## Chlorocebus sabaeus UPF1 RNA helicase and ATPase (UPF1) [A0A0D9QZ01]

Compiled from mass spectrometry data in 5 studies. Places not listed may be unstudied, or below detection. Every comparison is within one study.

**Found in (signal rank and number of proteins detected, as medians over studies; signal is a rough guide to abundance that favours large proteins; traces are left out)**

COS-7 cells  no. 820 of 7900 (1 study)
Vero E6 cells  no. 710 of 5100 (2 studies, 370 to 1000)
Vero E6 cells (Chlorocebus sabaeus with Severe acute respiratory syndrome coronavirus 2)  no. 720 of 4300 (4 studies, 320 to 940)